Sus scrofa LOC100523310 – GB1/RHD3-type G domain-containing protein [F1S4E0]

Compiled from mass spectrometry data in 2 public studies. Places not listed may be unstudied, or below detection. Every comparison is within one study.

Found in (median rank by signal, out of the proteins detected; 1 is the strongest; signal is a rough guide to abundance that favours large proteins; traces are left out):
* endometrium: #460 of 5100 (1 study)
* ileum: #710 of 3300 (1 study)
* duodenum: #760 of 3500 (1 study)
* stomach pylorus: #780 of 3000 (1 study)
* proximal colon: #1000 of 3500 (1 study)
* distal colon: #1100 of 3200 (1 study)
* stomach fundus: #1300 of 2400 (1 study)
* jejunum: #2000 of 3500 (1 study)

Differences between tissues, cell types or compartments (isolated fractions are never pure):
* jejunum vs proximal colon, in gastrointestinal mucus of adult pig: 1.3-fold higher (n=3)